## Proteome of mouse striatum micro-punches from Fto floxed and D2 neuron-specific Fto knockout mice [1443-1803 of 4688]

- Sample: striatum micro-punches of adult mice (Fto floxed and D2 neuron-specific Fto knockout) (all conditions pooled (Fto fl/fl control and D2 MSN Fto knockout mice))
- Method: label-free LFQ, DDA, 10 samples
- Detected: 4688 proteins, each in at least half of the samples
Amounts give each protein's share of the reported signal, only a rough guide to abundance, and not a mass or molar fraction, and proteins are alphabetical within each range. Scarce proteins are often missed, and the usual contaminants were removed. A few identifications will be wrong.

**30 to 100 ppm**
gene	protein_id	protein
Abcb7	Q61102	Iron-sulfur clusters transporter ABCB7, mitochondrial
Abcb8	Q9CXJ4	Mitochondrial potassium channel ATP-binding subunit
Acaca	Q5SWU9	Acetyl-CoA carboxylase 1
Acadsb	Q9DBL1	Short/branched chain specific acyl-CoA dehydrogenase, mitochondrial
Aco1	P28271	Cytoplasmic aconitate hydratase
Acsl1	P41216	Long-chain-fatty-acid--CoA ligase 1
Acss2	Q9QXG4	Acetyl-coenzyme A synthetase, cytoplasmic
Actr3b	Q641P0	Actin-related protein 3B
Ahi1	Q8K3E5	Jouberin
Akr1b10	G5E895	aldose reductase
Alg2	Q9DBE8	Alpha-1,3/1,6-mannosyltransferase ALG2
Alyref	O08583	THO complex subunit 4
Anln	Q8K298	Anillin
Apmap	Q9D7N9	Adipocyte plasma membrane-associated protein
Apool	Q78IK4	MICOS complex subunit Mic27
Arfgef3	Q3UGY8	Brefeldin A-inhibited guanine nucleotide-exchange protein 3
Arfip2	Q8K221	Arfaptin-2
Arhgap35	Q91YM2	Rho GTPase-activating protein 35
Arhgap44	Q5SSM3	Rho GTPase-activating protein 44
Arl6ip5	Q8R5J9	PRA1 family protein 3
Arl8a	Q8VEH3	ADP-ribosylation factor-like protein 8A
Armc1	Q9D7A8	Armadillo repeat-containing protein 1
Arpp19	P56212	cAMP-regulated phosphoprotein 19
Aspa	Q8R3P0	Aspartoacylase
Atcay	Q8BHE3	Caytaxin
Atl2	E9QND8	Atlastin GTPase 2
Atl3	Q91YH5	Atlastin-3
Atp6ap1	Q9R1Q9	V-type proton ATPase subunit S1
Bcap31	Q61335	B-cell receptor-associated protein 31
Braf	P28028	Serine/threonine-protein kinase B-raf
Brsk2	G3UWV4	BR serine/threonine kinase 2
Btbd17	Q9DB72	BTB/POZ domain-containing protein 17
C2cd4c	Q5HZI2	C2 calcium-dependent domain-containing protein 4C
Cab39	Q06138	Calcium-binding protein 39
Cacna1b	O55017	Voltage-dependent N-type calcium channel subunit alpha-1B
Cacna2d2	Q6PHS9	Voltage-dependent calcium channel subunit alpha-2/delta-2
Calcoco1	Q8CGU1	Calcium-binding and coiled-coil domain-containing protein 1
Camk2g	Q923T9	Calcium/calmodulin-dependent protein kinase type II subunit gamma
Camkk2	Q8C078	Calcium/calmodulin-dependent protein kinase kinase 2
Capza1	P47753	F-actin-capping protein subunit alpha-1
Carhsp1	Q9CR86	Calcium-regulated heat stable protein 1
Cat	P24270	Catalase
Cbr4	Q91VT4	3-oxoacyl-[acyl-carrier-protein] reductase
Cbx3	P23198	Chromobox protein homolog 3
Ccdc6	D3YZP9	Coiled-coil domain-containing protein 6
Ccny	Q8BGU5	Cyclin-Y
Ccsap	Q8QZT2	Centriole, cilia and spindle-associated protein
Cdh2	P15116	Cadherin-2
Celf1	P28659	CUGBP Elav-like family member 1
Cenpv	Q9CXS4	Centromere protein V
Chat	Q03059	Choline O-acetyltransferase
Chordc1	Q9D1P4	Cysteine and histidine-rich domain-containing protein 1
Chrd	Q9Z0E2	Chordin
Chtop	Q9CY57	Chromatin target of PRMT1 protein
Clasp1	A0A087WRE8	CLIP-associating protein 1
Clptm1	Q8VBZ3	Putative lipid scramblase CLPTM1
Clybl	Q8R4N0	Citramalyl-CoA lyase, mitochondrial
Cnn3	Q9DAW9	Calponin-3
Copb2	O55029	Coatomer subunit beta'
Cops5	O35864	COP9 signalosome complex subunit 5
Cops8	Q8VBV7	COP9 signalosome complex subunit 8
Coro2b	Q8BH44	Coronin-2B
Crk	Q64010	Adapter molecule crk
Crkl	P47941	Crk-like protein
Crtc1	Q68ED7	CREB-regulated transcription coactivator 1
Cryz	P47199	Quinone oxidoreductase
Csnk2a2	O54833	Casein kinase II subunit alpha'
Cspg5	Q71M36	Chondroitin sulfate proteoglycan 5
Cstb	Q62426	Cystatin-B
Ctnna1	P26231	Catenin alpha-1
Ctsb	P10605	Cathepsin B
Cul1	Q9WTX6	Cullin-1
Cyb5a	P56395	Cytochrome b5
Decr1	Q9CQ62	2,4-dienoyl-CoA reductase [(3E)-enoyl-CoA-producing], mitochondrial
Denr	Q9CQJ6	Density-regulated protein
Dgkh	D3YXJ0	Diacylglycerol kinase eta
Dhrs1	Q99L04	Dehydrogenase/reductase SDR family member 1
Diaph2	O70566	Protein diaphanous homolog 2
Diras1	Q91Z61	GTP-binding protein Di-Ras1
Dnajb2	Q9QYI5	DnaJ homolog subfamily B member 2
Dnajc11	Q5U458	DnaJ homolog subfamily C member 11
Dnajc13	G3X922	DnaJ heat shock protein family (Hsp40) member C13
Dtna	Q9D2N4	Dystrobrevin alpha
Dync1li2	Q6PDL0	Cytoplasmic dynein 1 light intermediate chain 2
Dynll1	P63168	Dynein light chain 1, cytoplasmic
Efr3b	Q6ZQ18	Protein EFR3 homolog B
Ehbp1	Q69ZW3	EH domain-binding protein 1
Ehd4	Q9EQP2	EH domain-containing protein 4
Eif1	P48024	Eukaryotic translation initiation factor 1
Eif3a	P23116	Eukaryotic translation initiation factor 3 subunit A
Eif3b	Q8JZQ9	Eukaryotic translation initiation factor 3 subunit B
Eif3c	Q8R1B4	Eukaryotic translation initiation factor 3 subunit C
Eif3f	Q9DCH4	Eukaryotic translation initiation factor 3 subunit F
Eif3g	Q9Z1D1	Eukaryotic translation initiation factor 3 subunit G
Eif3l	Q8QZY1	Eukaryotic translation initiation factor 3 subunit L
Eif4e	P63073	Eukaryotic translation initiation factor 4E
Elavl3	Q60900	ELAV-like protein 3
Elmod1	Q3V1U8	ELMO domain-containing protein 1
Endod1	Q8C522	Endonuclease domain-containing 1 protein
Ephx2	P34914	Bifunctional epoxide hydrolase 2
Exoc3	Q6KAR6	Exocyst complex component 3
Exoc4	O35382	Exocyst complex component 4
Ezr	P26040	Ezrin
Fah	P35505	Fumarylacetoacetase
Faim2	Q8K097	Protein lifeguard 2
Fam162a	Q9D6U8	Protein FAM162A
Fhl1	P97447	Four and a half LIM domains protein 1
Fmn2	Q9JL04	Formin-2
Fn3krp	Q8K274	Ketosamine-3-kinase
Fnbp1	Q80TY0	Formin-binding protein 1
Fry	E9Q8I9	Protein furry homolog
Fsd1	Q7TPM6	Fibronectin type III and SPRY domain-containing protein 1
Gaa	P70699	Lysosomal alpha-glucosidase
Gabbr2	Q80T41	Gamma-aminobutyric acid type B receptor subunit 2
Gabra1	P62812	Gamma-aminobutyric acid receptor subunit alpha-1
Gar1	Q9CY66	H/ACA ribonucleoprotein complex subunit 1
Gart	Q64737	Trifunctional purine biosynthetic protein adenosine-3
Gclc	P97494	Glutamate--cysteine ligase catalytic subunit
Gcn1	E9PVA8	Stalled ribosome sensor GCN1
Get3	O54984	ATPase GET3
Gga1	Q8R0H9	ADP-ribosylation factor-binding protein GGA1
Gga3	Q8BMI3	ADP-ribosylation factor-binding protein GGA3
Ggct	Q9D7X8	Gamma-glutamylcyclotransferase
Gna13	P27601	Guanine nucleotide-binding protein subunit alpha-13
Gnb5	P62881	Guanine nucleotide-binding protein subunit beta-5
Gng13	Q9JMF3	Guanine nucleotide-binding protein G(I)/G(S)/G(O) subunit gamma-13
Gnl1	P36916	Guanine nucleotide-binding protein-like 1
Grcc10	O35127	Protein C10
Gsk3a	Q2NL51	Glycogen synthase kinase-3 alpha
Gspt1	Q8R050	Eukaryotic peptide chain release factor GTP-binding subunit ERF3A
Gstm5	P48774	Glutathione S-transferase Mu 5
Gsto1	O09131	Glutathione S-transferase omega-1
Hacd3	Q8K2C9	Very-long-chain (3R)-3-hydroxyacyl-CoA dehydratase 3
Hap1	O35668	Huntingtin-associated protein 1
Hectd4	E9Q2E4	HECT domain E3 ubiquitin protein ligase 4
Hexb	P20060	Beta-hexosaminidase subunit beta
Hmgn2	P09602	Non-histone chromosomal protein HMG-17
Hnrnph1	O35737	Heterogeneous nuclear ribonucleoprotein H
Hnrnpll	Q921F4	Heterogeneous nuclear ribonucleoprotein L-like
Hook3	Q8BUK6	Protein Hook homolog 3
Hsdl1	Q8BTX9	Inactive hydroxysteroid dehydrogenase-like protein 1
Hspa1a/Hspa1b	Q61696	Heat shock 70 kDa protein 1A
Hspg2	B1B0C7	Basement membrane-specific heparan sulfate proteoglycan core protein
Ilf2	Q9CXY6	Interleukin enhancer-binding factor 2
Inf2	Q0GNC1	Inverted formin-2
Ipo7	Q9EPL8	Importin-7
Iscu	Q9D7P6	Iron-sulfur cluster assembly enzyme ISCU
Kars1	Q99MN1	Lysine--tRNA ligase
Kcnma1	Q08460	Calcium-activated potassium channel subunit alpha-1
Kctd8	Q50H33	BTB/POZ domain-containing protein KCTD8
Kif3b	Q61771	Kinesin-like protein KIF3B
Lactb	Q9EP89	Serine beta-lactamase-like protein LACTB, mitochondrial
Lamb2	Q61292	Laminin subunit beta-2
Lamc1	P02468	Laminin subunit gamma-1
Lamp1	P11438	Lysosome-associated membrane glycoprotein 1
Lars1	Q8BMJ2	Leucine--tRNA ligase, cytoplasmic
Lars2	Q8VDC0	Probable leucine--tRNA ligase, mitochondrial
Limch1	Q3UH68	LIM and calponin homology domains-containing protein 1
Lnpk	Q7TQ95	Endoplasmic reticulum junction formation protein lunapark
Lrpap1	P55302	Alpha-2-macroglobulin receptor-associated protein
Lrrc57	Q9D1G5	Leucine-rich repeat-containing protein 57
Lztfl1	Q9JHQ5	Leucine zipper transcription factor-like protein 1
Mapk8ip3	Q9ESN9	C-Jun-amino-terminal kinase-interacting protein 3
Mars1	Q68FL6	Methionine--tRNA ligase, cytoplasmic
Mat2a	Q3THS6	S-adenosylmethionine synthase isoform type-2
Mat2b	Q99LB6	Methionine adenosyltransferase 2 subunit beta
Mccc2	Q3ULD5	Methylcrotonoyl-CoA carboxylase beta chain, mitochondrial
Mlf2	Q99KX1	Myeloid leukemia factor 2
Mob4	Q6PEB6	MOB-like protein phocein
Mpc2	Q9D023	Mitochondrial pyruvate carrier 2
Mpp3	O88910	MAGUK p55 subfamily member 3
Mprip	Q5SWZ5	Myosin phosphatase Rho-interacting protein
Mrpl13	Q9D1P0	Large ribosomal subunit protein uL13m
Msn	P26041	Moesin
Myadm	O35682	Myeloid-associated differentiation marker
Myg1	Q9JK81	MYG1 exonuclease
Myh11	O08638	Myosin-11
Myl3	P09542	Myosin light chain 3
Myo6	E9Q175	Unconventional myosin-VI
Naca	Q60817	Nascent polypeptide-associated complex subunit alpha
Nae1	Q8VBW6	NEDD8-activating enzyme E1 regulatory subunit
Nagk	Q9QZ08	N-acetyl-D-glucosamine kinase
Nampt	Q99KQ4	Nicotinamide phosphoribosyltransferase
Nars1	Q8BP47	Asparagine--tRNA ligase, cytoplasmic
Ncald	Q91X97	Neurocalcin-delta
Nckipsd	Q9ESJ4	NCK-interacting protein with SH3 domain
Ndufa5	Q9CPP6	NADH dehydrogenase [ubiquinone] 1 alpha subcomplex subunit 5
Ndufaf2	Q59J78	NADH dehydrogenase [ubiquinone] 1 alpha subcomplex assembly factor 2
Ndufb5	Q9CQH3	NADH dehydrogenase [ubiquinone] 1 beta subcomplex subunit 5, mitochondrial
Ndufs5	Q99LY9	NADH dehydrogenase [ubiquinone] iron-sulfur protein 5
Nedd4	P46935	E3 ubiquitin-protein ligase NEDD4
Nedd4l	Q8CFI0	E3 ubiquitin-protein ligase NEDD4-like
Neo1	P97798	Neogenin
Nhsl2	B1AXH1	NHS-like protein 2
Nisch	Q80TM9	Nischarin
Nln	Q91YP2	Neurolysin, mitochondrial
Nmt1	O70310	Glycylpeptide N-tetradecanoyltransferase 1
Nomo1	Q6GQT9	BOS complex subunit NOMO1
Nop56	Q9D6Z1	Nucleolar protein 56
Nova2	A0A1W2P872	RNA-binding protein Nova-2
Nptxr	Q99J85	Neuronal pentraxin receptor
Nrn1	Q8CFV4	Neuritin
Numa1	E9Q7G0	Nuclear mitotic apparatus protein 1
Osbp	Q3B7Z2	Oxysterol-binding protein 1
Pakap	O54931	PALM2-AKAP2 fusion protein
Pcyox1	Q9CQF9	Prenylcysteine oxidase 1
Pcyt2	Q922E4	Ethanolamine-phosphate cytidylyltransferase
Pdcd10	Q8VE70	Programmed cell death protein 10
Pdk3	Q922H2	[Pyruvate dehydrogenase (acetyl-transferring)] kinase isozyme 3, mitochondrial
Pex5l	Q8C437	PEX5-related protein
Pip4k2a	O70172	Phosphatidylinositol 5-phosphate 4-kinase type-2 alpha
Pitpnc1	Q8K4R4	Cytoplasmic phosphatidylinositol transfer protein 1
Pitpnm1	O35954	Membrane-associated phosphatidylinositol transfer protein 1
Pitrm1	Q8K411	Presequence protease, mitochondrial
Pld3	O35405	5'-3' exonuclease PLD3
Plin3	Q9DBG5	Perilipin-3
Plpp3	Q99JY8	Phospholipid phosphatase 3
Pmm2	Q9Z2M7	Phosphomannomutase 2
Por	P37040	NADPH--cytochrome P450 reductase
Ppp1r1a	Q9ERT9	Protein phosphatase 1 regulatory subunit 1A
Ppp1r21	Q3TDD9	Protein phosphatase 1 regulatory subunit 21
Prepl	Q8C167	Prolyl endopeptidase-like
Prmt1	Q9JIF0	Protein arginine N-methyltransferase 1
Prps2	Q9CS42	Ribose-phosphate pyrophosphokinase 2
Prrc2a	Q7TSC1	Protein PRRC2A
Prrt1	O35449	Proline-rich transmembrane protein 1
Prune1	Q8BIW1	Exopolyphosphatase PRUNE1
Psmb3	Q9R1P1	Proteasome subunit beta type-3
Psmc4	P54775	26S proteasome regulatory subunit 6B
Psmd14	O35593	26S proteasome non-ATPase regulatory subunit 14
Psmd7	P26516	26S proteasome non-ATPase regulatory subunit 7
Psmd9	Q9CR00	26S proteasome non-ATPase regulatory subunit 9
Pspc1	Q8R326	Paraspeckle component 1
Ptk2	P34152	Focal adhesion kinase 1
Pvalb	P32848	Parvalbumin alpha
Pycr3	Q9DCC4	Pyrroline-5-carboxylate reductase 3
Qki	Q9QYS9	KH domain-containing RNA-binding protein QKI
Rab11fip5	Q8R361	Rab11 family-interacting protein 5
Rab12	P35283	Ras-related protein Rab-12
Rab5a	Q9CQD1	Ras-related protein Rab-5A
Rab5c	P35278	Ras-related protein Rab-5C
Rabgap1	A2AWA9	Rab GTPase-activating protein 1
Rabl6	Q5U3K5	Rab-like protein 6
Ranbp3	Q9CT10	Ran-binding protein 3
Rangap1	P46061	Ran GTPase-activating protein 1
Rap2a	Q80ZJ1	Ras-related protein Rap-2a
Rapgef4	Q9EQZ6	Rap guanine nucleotide exchange factor 4
Rars1	Q9D0I9	Arginine--tRNA ligase, cytoplasmic
Rasgrp2	Q9QUG9	RAS guanyl-releasing protein 2
Rbbp9	O88851	Serine hydrolase RBBP9
Rbp1	Q00915	Retinol-binding protein 1
Rem2	Q8VEL9	GTP-binding protein REM 2
Reps2	Q80XA6	RalBP1-associated Eps domain-containing protein 2
Rgs6	Q9Z2H2	Regulator of G-protein signaling 6
Rgs9	O54828	Regulator of G-protein signaling 9
Rin1	Q921Q7	Ras and Rab interactor 1
Rmdn3	Q3UJU9	Regulator of microtubule dynamics protein 3
Rpl15	Q9CZM2	Large ribosomal subunit protein eL15
Rpl19	P84099	Large ribosomal subunit protein eL19
Rpl24	Q8BP67	Large ribosomal subunit protein eL24
Rpl26	P61255	Large ribosomal subunit protein uL24
Rpl27	P61358	Large ribosomal subunit protein eL27
Rpl27a	P14115	Large ribosomal subunit protein uL15
Rpl31	P62900	Large ribosomal subunit protein eL31
Rpl35	Q6ZWV7	Large ribosomal subunit protein uL29
Rpn2	Q9DBG6	Dolichyl-diphosphooligosaccharide--protein glycosyltransferase subunit 2
Rps13	P62301	Small ribosomal subunit protein uS15
Rps15	P62843	Small ribosomal subunit protein uS19
Rps15a	P62245	Small ribosomal subunit protein uS8
Rps16	P14131	Small ribosomal subunit protein uS9
Rps27	Q6ZWU9	Small ribosomal subunit protein eS27
Rrbp1	Q99PL5	Ribosome-binding protein 1
Ruvbl1	P60122	RuvB-like 1
Ryr2	E9Q401	Ryanodine receptor 2
Sacm1l	Q9EP69	Phosphatidylinositol-3-phosphatase SAC1
Sae1	Q9R1T2	SUMO-activating enzyme subunit 1
Scfd1	Q8BRF7	Sec1 family domain-containing protein 1
Scrn3	Q3TMH2	Secernin-3
Sec14l2	Q99J08	SEC14-like protein 2
Sec24c	G3X972	SEC24 homolog C, COPII coat complex component
Serbp1	Q9CY58	SERPINE1 mRNA-binding protein 1
Serpina3k	P07759	Serine protease inhibitor A3K
Sf3a1	Q8K4Z5	Splicing factor 3A subunit 1
Sf3b2	Q3UJB0	Splicing factor 3B subunit 2
Sf3b3	Q921M3	Splicing factor 3B subunit 3
Sh3bgrl	Q9JJU8	Adapter Sh3bgrl
Sh3gl1	Q62419	Endophilin-A2
Shroom2	A2ALU4	Protein Shroom2
Slc25a13	Q9QXX4	Electrogenic aspartate/glutamate antiporter SLC25A13, mitochondrial
Slc25a23	Q6GQS1	Mitochondrial adenyl nucleotide antiporter SLC25A23
Slc25a25	A2ASZ8	Mitochondrial adenyl nucleotide antiporter SLC25A25
Slc2a13	Q3UHK1	Proton myo-inositol cotransporter
Slc39a10	Q6P5F6	Zinc transporter ZIP10
Slc7a14	Q8BXR1	Solute carrier family 7 member 14
Slc8a1	P70414	Sodium/calcium exchanger 1
Slmap	Q3URD3	Sarcolemmal membrane-associated protein
Smap1	Q91VZ6	Stromal membrane-associated protein 1
Snph	Q80U23	Syntaphilin
Snrnp200	Q6P4T2	U5 small nuclear ribonucleoprotein 200 kDa helicase
Snrpa	Q62189	U1 small nuclear ribonucleoprotein A
Snrpf	P62307	Small nuclear ribonucleoprotein F
Snx3	O70492	Sorting nexin-3
Snx4	Q91YJ2	Sorting nexin-4
Sorbs2	Q3UTJ2	Sorbin and SH3 domain-containing protein 2
Spag9	Q58A65	C-Jun-amino-terminal kinase-interacting protein 4
Spata2l	Q8BNN1	Spermatogenesis-associated protein 2-like protein
Sri	Q6P069	Sorcin
Srp72	F8VQC1	Signal recognition particle subunit SRP72
Srrm2	Q8BTI8	Serine/arginine repetitive matrix protein 2
Srrt	Q99MR6	Serrate RNA effector molecule homolog
Srsf1	Q6PDM2	Serine/arginine-rich splicing factor 1
Stim1	P70302	Stromal interaction molecule 1
Stk24	Q99KH8	Serine/threonine-protein kinase 24
Strn4	P58404	Striatin-4
Suclg2	Q9Z2I8	Succinate--CoA ligase [GDP-forming] subunit beta, mitochondrial
Syt5	Q9R0N5	Synaptotagmin-5
Tacc1	Q6Y685	Transforming acidic coiled-coil-containing protein 1
Tanc2	A2A690	Protein TANC2
Tars3	Q8BLY2	Threonine--tRNA ligase 2, cytoplasmic
Tbc1d24	Q3UUG6	TBC1 domain family member 24
Tbcb	Q9D1E6	Tubulin-folding cofactor B
Tecr	Q9CY27	Very-long-chain enoyl-CoA reductase
Tiam2	Q6ZPF3	Rho guanine nucleotide exchange factor TIAM2
Timm10	P62073	Mitochondrial import inner membrane translocase subunit Tim10
Timm44	O35857	Mitochondrial import inner membrane translocase subunit TIM44
Timm50	Q9D880	Mitochondrial import inner membrane translocase subunit TIM50
Tiprl	Q8BH58	TIP41-like protein
Tjp1	P39447	Tight junction protein 1
Tmem65	Q4VAE3	Transmembrane protein 65
Tmod1	P49813	Tropomodulin-1
Tmsb15b1	A2AF33	Thymosin beta
Tmx2	Q9D710	Thioredoxin-related transmembrane protein 2
Tollip	Q9QZ06	Toll-interacting protein
Tom1	O88746	Target of Myb1 membrane trafficking protein
Tprg1l	Q9DBS2	Tumor protein p63-regulated gene 1-like protein
Tsg101	Q61187	Tumor susceptibility gene 101 protein
Tsr2	H7BWY8	Pre-rRNA-processing protein TSR2 homolog
Tst	P52196	Thiosulfate sulfurtransferase
Ttr	P07309	Transthyretin
Txndc17	Q9CQM5	Thioredoxin domain-containing protein 17
U2af2	P26369	Splicing factor U2AF 65 kDa subunit
Uba5	Q8VE47	Ubiquitin-like modifier-activating enzyme 5
Ubap2l	Q80X50	Ubiquitin-associated protein 2-like
Ube2d2/Ube2d2b/Ube2d3	P62838	Ubiquitin-conjugating enzyme E2 D2
Ube2l3	P68037	Ubiquitin-conjugating enzyme E2 L3
Ubqln1	Q8R317	Ubiquilin-1
Ufm1	P61961	Ubiquitin-fold modifier 1
Uggt1	Q6P5E4	UDP-glucose:glycoprotein glucosyltransferase 1
Upf1	Q9EPU0	Regulator of nonsense transcripts 1
Uqcr10	Q8R1I1	Cytochrome b-c1 complex subunit 9
Vps13a	Q5H8C4	Intermembrane lipid transfer protein VPS13A
Vps26a	P40336	Vacuolar protein sorting-associated protein 26A
Vps45	P97390	Vacuolar protein sorting-associated protein 45
Vps52	Q8C754	Vacuolar protein sorting-associated protein 52 homolog
Vwa5a	Q99KC8	von Willebrand factor A domain-containing protein 5A
Wasl	Q91YD9	Actin nucleation-promoting factor WASL
Wdr13	Q91V09	WD repeat-containing protein 13
Xpo1	Q6P5F9	Exportin-1
Xpo7	Q9EPK7	Exportin-7
Ykt6	Q9CQW1	Synaptobrevin homolog YKT6
Zfr	O88532	Zinc finger RNA-binding protein